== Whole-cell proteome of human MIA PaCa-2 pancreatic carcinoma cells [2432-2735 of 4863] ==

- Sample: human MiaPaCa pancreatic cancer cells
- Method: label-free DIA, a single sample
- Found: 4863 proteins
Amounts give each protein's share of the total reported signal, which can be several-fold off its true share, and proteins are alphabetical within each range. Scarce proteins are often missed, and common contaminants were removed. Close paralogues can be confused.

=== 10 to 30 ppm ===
AAAS (Aladin); AACS (Acetoacetyl-CoA synthetase); ABCB7 (Iron-sulfur clusters transporter ABCB7, mitochondrial); ACAA1 (3-ketoacyl-CoA thiolase, peroxisomal); ADAM9 (Disintegrin and metalloproteinase domain-containing protein 9); ADPRS (ADP-ribosylhydrolase ARH3); AGPAT5 (1-acyl-sn-glycerol-3-phosphate acyltransferase epsilon); AGTRAP (Type-1 angiotensin II receptor-associated protein); AKAP12 (A-kinase anchor protein 12); ALDH3A1 (Aldehyde dehydrogenase, dimeric NADP-preferring); ALG5 (Dolichyl-phosphate beta-glucosyltransferase); ANAPC7 (Anaphase-promoting complex subunit 7); ANKRD28 (Serine/threonine-protein phosphatase 6 regulatory ankyrin repeat subunit A); ANKRD50 (Ankyrin repeat domain-containing protein 50); AP3S1 (AP-3 complex subunit sigma-1); APIP (Methylthioribulose-1-phosphate dehydratase); APOL2 (Apolipoprotein L2); APOOL (MICOS complex subunit MIC27); ARAF (Serine/threonine-protein kinase A-Raf); ARFGEF2 (Brefeldin A-inhibited guanine nucleotide-exchange protein 2); ARMC6 (Armadillo repeat-containing protein 6); AS3MT (Arsenite methyltransferase); ATG3 (Ubiquitin-like-conjugating enzyme ATG3); ATP1B1 (Sodium/potassium-transporting ATPase subunit beta-1); ATP6V0A1 (V-type proton ATPase 116 kDa subunit a 1); ATXN2 (Ataxin-2); BAIAP2 (BAR/IMD domain-containing adapter protein 2); C8orf33 (UPF0488 protein C8orf33).
CCDC50 (Coiled-coil domain-containing protein 50); CCDC86 (Coiled-coil domain-containing protein 86); CCS (Copper chaperone for superoxide dismutase); CD2BP2 (CD2 antigen cytoplasmic tail-binding protein 2); CD81 (CD81 antigen); CDC16 (Cell division cycle protein 16 homolog); CHEK2 (Serine/threonine-protein kinase Chk2); CHMP1B (Charged multivesicular body protein 1b); CHMP5 (Charged multivesicular body protein 5); CLPB (Mitochondrial disaggregase); CLPTM1 (Putative lipid scramblase CLPTM1); CNPY3 (Protein canopy homolog 3); COA4 (Cytochrome c oxidase assembly factor 4 homolog, mitochondrial); COPS8 (COP9 signalosome complex subunit 8); CORO7 (Coronin-7); COX17 (Cytochrome c oxidase copper chaperone); CTDP1 (RNA polymerase II subunit A C-terminal domain phosphatase); CYBRD1 (Plasma membrane ascorbate-dependent reductase CYBRD1); CYP51A1 (Lanosterol 14-alpha demethylase); DBR1 (Lariat debranching enzyme); DBT (Lipoamide acyltransferase component of branched-chain alpha-keto acid dehydrogenase complex, mitochondrial); DCAF8 (DDB1- and CUL4-associated factor 8); DCPS (m7GpppX diphosphatase); DCTN3 (Dynactin subunit 3); DCTN6 (Dynactin subunit 6); DENND10P1 (Putative DENN domain-containing protein 10 B); DERA (Deoxyribose-phosphate aldolase); DHRS4 (Dehydrogenase/reductase SDR family member 4).
DHX38 (Pre-mRNA-splicing factor ATP-dependent RNA helicase PRP16); DNAAF10 (Dynein axonemal assembly factor 10); DPM3 (Dolichol-phosphate mannosyltransferase subunit 3); DPYD (Dihydropyrimidine dehydrogenase [NADP(+)]); DRAP1 (Dr1-associated corepressor); DSC2 (Desmocollin-2); DTX3L (E3 ubiquitin-protein ligase DTX3L); DYNLT1 (Dynein light chain Tctex-type 1); EIPR1 (EARP and GARP complex-interacting protein 1); EMC2 (ER membrane protein complex subunit 2); EMC3 (ER membrane protein complex subunit 3); ERBIN (Erbin); ERCC2 (General transcription and DNA repair factor IIH helicase subunit XPD); ERRFI1 (ERBB receptor feedback inhibitor 1); EXOC2 (Exocyst complex component 2); EXOC5 (Exocyst complex component 5); EXOSC1 (Exosome complex component CSL4); EXOSC5 (Exosome complex component RRP46); FAIM (Fas apoptotic inhibitory molecule 1); FDFT1 (Squalene synthase); FERMT1 (Fermitin family homolog 1); GBP2 (Guanylate-binding protein 2); GCLC (Glutamate--cysteine ligase catalytic subunit); GET4 (Golgi to ER traffic protein 4 homolog); GGH (Gamma-glutamyl hydrolase); GM2A (Ganglioside GM2 activator); GNPAT (Dihydroxyacetone phosphate acyltransferase); GOLGA2 (Golgin subfamily A member 2).
GOLGA5 (Golgin subfamily A member 5); GOLM1 (Golgi membrane protein 1); GOLPH3 (Golgi phosphoprotein 3); GPHN (Gephyrin); GRB7 (Growth factor receptor-bound protein 7); GSK3A (Glycogen synthase kinase-3 alpha); GTF2E1 (General transcription factor IIE subunit 1); GTF2E2 (Transcription initiation factor IIE subunit beta); GTPBP1 (GTP-binding protein 1); HAGH (Hydroxyacylglutathione hydrolase, mitochondrial); HARS2 (Histidine--tRNA ligase, mitochondrial); HECTD1 (E3 ubiquitin-protein ligase HECTD1); HEXA (Beta-hexosaminidase subunit alpha); HINT2 (Adenosine 5'-monophosphoramidase HINT2); HLTF (Helicase-like transcription factor); IER3IP1 (Immediate early response 3-interacting protein 1); IFIT2 (Interferon-induced protein with tetratricopeptide repeats 2); IFIT5 (Interferon-induced protein with tetratricopeptide repeats 5); IGF2BP1 (Insulin-like growth factor 2 mRNA-binding protein 1); INTS7 (Integrator complex subunit 7); IPO8 (Importin-8); IRF3 (Interferon regulatory factor 3); ISCU (Iron-sulfur cluster assembly enzyme ISCU); ITGB4 (Integrin beta-4); JAGN1 (Protein jagunal homolog 1); JMJD6 (Bifunctional arginine demethylase and lysyl-hydroxylase JMJD6); KIF14 (Kinesin-like protein KIF14); KIF3A (Kinesin-like protein KIF3A).
LAMTOR3 (Ragulator complex protein LAMTOR3); LARP4 (La-related protein 4); LEMD2 (LEM domain-containing protein 2); LGALS8 (Galectin-8); LIMS1 (LIM and senescent cell antigen-like-containing domain protein 1); LIN7C (Protein lin-7 homolog C); LPCAT1 (Lysophosphatidylcholine acyltransferase 1); LPCAT3 (Lysophospholipid acyltransferase 5); LSG1 (Large subunit GTPase 1 homolog); MAIP1 (m-AAA protease-interacting protein 1, mitochondrial); MAP1LC3B2 (Microtubule-associated protein 1 light chain 3 beta 2); MAP2K3 (Dual specificity mitogen-activated protein kinase kinase 3); MAP7D1 (MAP7 domain-containing protein 1); MEAK7 (MTOR-associated protein MEAK7); MELTF (Melanotransferrin); MESD (LRP chaperone MESD); MIA3 (Transport and Golgi organization protein 1 homolog); MMS19 (MMS19 nucleotide excision repair protein homolog); MORF4L1 (Mortality factor 4-like protein 1); MPI (Mannose-6-phosphate isomerase); MRPL14 (Large ribosomal subunit protein uL14m); MRPL2 (Large ribosomal subunit protein uL2m); MRPL22 (Large ribosomal subunit protein uL22m); MRPL24 (Large ribosomal subunit protein uL24m); MRPL46 (Large ribosomal subunit protein mL46); MRPL48 (Large ribosomal subunit protein mL48); MRPL49 (Large ribosomal subunit protein mL49); MRPL50 (Large ribosomal subunit protein mL50).
MRPL58 (Large ribosomal subunit protein mL62); MRPS10 (Small ribosomal subunit protein uS10m); MRPS17 (Small ribosomal subunit protein uS17m); MRPS18B (Small ribosomal subunit protein mS40); MRPS30 (Large ribosomal subunit protein mL65); MRPS7 (Small ribosomal subunit protein uS7m); MSMO1 (Methylsterol monooxygenase 1); MT-CYB (Cytochrome b); MVD (Diphosphomevalonate decarboxylase); NCBP3 (Nuclear cap-binding protein subunit 3); NCOR1 (Nuclear receptor corepressor 1); NDUFAF3 (NADH dehydrogenase [ubiquinone] 1 alpha subcomplex assembly factor 3); NDUFB7 (NADH dehydrogenase [ubiquinone] 1 beta subcomplex subunit 7); NDUFB8 (NADH dehydrogenase [ubiquinone] 1 beta subcomplex subunit 8, mitochondrial); NDUFV2 (NADH dehydrogenase [ubiquinone] flavoprotein 2, mitochondrial); NECAP2 (Adaptin ear-binding coat-associated protein 2); NECTIN2 (Nectin-2); NFS1 (Cysteine desulfurase); NIBAN1 (Protein Niban 1); NIT1 (Deaminated glutathione amidase); NMI (N-myc-interactor); NNT (NAD(P) transhydrogenase, mitochondrial); NOM1 (Nucleolar MIF4G domain-containing protein 1); NSA2 (Ribosome biogenesis protein NSA2 homolog); NSUN5 (28S rRNA (cytosine-C(5))-methyltransferase); NUBP1 (Cytosolic Fe-S cluster assembly factor NUBP1); NUDT3 (Diphosphoinositol polyphosphate phosphohydrolase 1); NUFIP2 (FMR1-interacting protein NUFIP2).
NUP35 (Nucleoporin NUP35); NUP58 (Nucleoporin p58/p45); P3H4 (Endoplasmic reticulum protein SC65); PAK4 (Serine/threonine-protein kinase PAK 4); PANK4 (4'-phosphopantetheine phosphatase); PC (Pyruvate carboxylase, mitochondrial); PCM1 (Pericentriolar material 1 protein); PCYT2 (Ethanolamine-phosphate cytidylyltransferase); PDE12 (2',5'-phosphodiesterase 12); PDXDC1 (Pyridoxal-dependent decarboxylase domain-containing protein 1); PI4K2A (Phosphatidylinositol 4-kinase type 2-alpha); PIN4 (Peptidyl-prolyl cis-trans isomerase NIMA-interacting 4); PIR (Pirin); PITHD1 (PITH domain-containing protein 1); PM20D2 (Xaa-Arg dipeptidase); PML (Protein PML); PMM2 (Phosphomannomutase 2); PNPLA6 (Patatin-like phospholipase domain-containing protein 6); POGLUT3 (Protein O-glucosyltransferase 3); POLE3 (DNA polymerase epsilon subunit 3); PON2 (Serum paraoxonase/arylesterase 2); PPM1F (Protein phosphatase 1F); PPP1CC (Serine/threonine-protein phosphatase PP1-gamma catalytic subunit); PPP1R14B (Protein phosphatase 1 regulatory subunit 14B); PPP2CA (Serine/threonine-protein phosphatase 2A catalytic subunit alpha isoform); PPP4R2 (Serine/threonine-protein phosphatase 4 regulatory subunit 2); PQBP1 (Polyglutamine-binding protein 1); PRAF2 (PRA1 family protein 2).
PRCP (Lysosomal Pro-X carboxypeptidase); PRKAG1 (5'-AMP-activated protein kinase subunit gamma-1); PRKCI (Protein kinase C iota type); PRMT3 (Protein arginine N-methyltransferase 3); PRNP (Major prion protein); PRPF38A (Pre-mRNA-splicing factor 38A); PRPSAP1 (Phosphoribosyl pyrophosphate synthase-associated protein 1); PRRC2A (Protein PRRC2A); PSMB9 (Proteasome subunit beta type-9); PSME3IP1 (PSME3-interacting protein); PSMG4 (Proteasome assembly chaperone 4); PTP4A2 (Protein tyrosine phosphatase type IVA 2); PTRHD1 (Putative peptidyl-tRNA hydrolase PTRHD1); QKI (KH domain-containing RNA-binding protein QKI); QRICH1 (Transcriptional regulator QRICH1); RAB3D (Ras-related protein Rab-3D); RBBP5 (Retinoblastoma-binding protein 5); RBM26 (RNA-binding protein 26); RBM42 (RNA-binding protein 42); RCL1 (RNA 3'-terminal phosphate cyclase-like protein); RFC1 (Replication factor C subunit 1); RNF126 (E3 ubiquitin-protein ligase RNF126); RPIA (Ribose-5-phosphate isomerase); RPP30 (Ribonuclease P protein subunit p30); RPS27L (Ribosomal protein eS27-like); RRAGA (Ras-related GTP-binding protein A); RRP15 (RRP15-like protein); RTCA (RNA 3'-terminal phosphate cyclase).
RWDD1 (RWD domain-containing protein 1); SAR1B (Small COPII coat GTPase SAR1B); SBNO1 (Protein strawberry notch homolog 1); SCO2 (Protein SCO2 homolog, mitochondrial); SCYL1 (N-terminal kinase-like protein); SDCBP (Syntenin-1); SDF2L1 (Stromal cell-derived factor 2-like protein 1); SEC23B (Protein transport protein Sec23B); SLC35B2 (Adenosine 3'-phospho 5'-phosphosulfate transporter 1); SLC38A1 (Sodium-coupled neutral amino acid symporter 1); SLC39A14 (Metal cation symporter ZIP14); SLC7A1 (High affinity cationic amino acid transporter 1); SLC7A5 (Large neutral amino acids transporter small subunit 1); SMNDC1 (Survival of motor neuron-related-splicing factor 30); SNX7 (Sorting nexin-7); SOAT1 (Sterol O-acyltransferase 1); SORBS3 (Vinexin); SPC25 (Kinetochore protein Spc25); SPECC1L (Cytospin-A); SPG21 (Maspardin); SPG7 (Mitochondrial inner membrane m-AAA protease component paraplegin); SPTLC2 (Serine palmitoyltransferase 2); SREK1 (Splicing regulatory glutamine/lysine-rich protein 1); SRPK2 (SRSF protein kinase 2); SSR3 (Translocon-associated protein subunit gamma); SSU72 (RNA polymerase II subunit A C-terminal domain phosphatase SSU72); STAMBP (STAM-binding protein); STAT6 (Signal transducer and activator of transcription 6).
STEAP1 (STEAP1 protein); STIM1 (Stromal interaction molecule 1); STRBP (Spermatid perinuclear RNA-binding protein); STUB1 (E3 ubiquitin-protein ligase CHIP); STX12 (Syntaxin-12); STX5 (Syntaxin-5); STX8 (Syntaxin-8); SUN2 (SUN domain-containing protein 2); SYNE2 (Nesprin-2); SYNJ2BP (Synaptojanin-2-binding protein); TARS2 (Threonine--tRNA ligase, mitochondrial); TBC1D9B (TBC1 domain family member 9B); TBK1 (Serine/threonine-protein kinase TBK1); TIA1 (Cytotoxic granule associated RNA binding protein TIA1); TIMM8A (Mitochondrial import inner membrane translocase subunit Tim8 A); TIMM9 (Mitochondrial import inner membrane translocase subunit Tim9); TK1 (Thymidine kinase, cytosolic); TK2 (Thymidine kinase 2, mitochondrial); TM9SF4 (Transmembrane 9 superfamily member 4); TOR1A (Torsin-1A); TOR1B (Torsin-1B); TP63 (Tumor protein 63); TRIM47 (E3 ubiquitin-protein ligase TRIM47); TRIO (Triple functional domain protein); TRIR (Telomerase RNA component interacting RNase); TRMT1 (tRNA (guanine(26)-N(2))-dimethyltransferase); TRMT61A (tRNA (adenine(58)-N(1))-methyltransferase catalytic subunit TRMT61A); TSG101 (Tumor susceptibility gene 101 protein).
TUBGCP2 (Gamma-tubulin complex component 2); TXLNG (Gamma-taxilin); TXN2 (Thioredoxin, mitochondrial); TXNL4A (Thioredoxin-like protein 4A); TXNRD2 (Thioredoxin reductase 2, mitochondrial); UBE2G1 (Ubiquitin-conjugating enzyme E2 G1); UBE2S (Ubiquitin-conjugating enzyme E2 S); UBE2V1 (Ubiquitin-conjugating enzyme E2 variant 1); UBE4A (Ubiquitin conjugation factor E4 A); URB2 (Unhealthy ribosome biogenesis protein 2 homolog); USP47 (Ubiquitin carboxyl-terminal hydrolase 47); UTP25 (U3 small nucleolar RNA-associated protein 25 homolog); VAMP2 (Vesicle-associated membrane protein 2); VAMP7 (Vesicle-associated membrane protein 7); VPS26B (Vacuolar protein sorting-associated protein 26B); WASF2 (Actin-binding protein WASF2); WBP2 (WW domain-binding protein 2); WDR33 (pre-mRNA 3' end processing protein WDR33); WDR55 (WD repeat-containing protein 55); WRNIP1 (ATPase WRNIP1); XPNPEP3 (Xaa-Pro aminopeptidase 3); YME1L1 (ATP-dependent zinc metalloprotease YME1L1); ZNF217 (Zinc finger protein 217); ZNF638 (Zinc finger protein 638).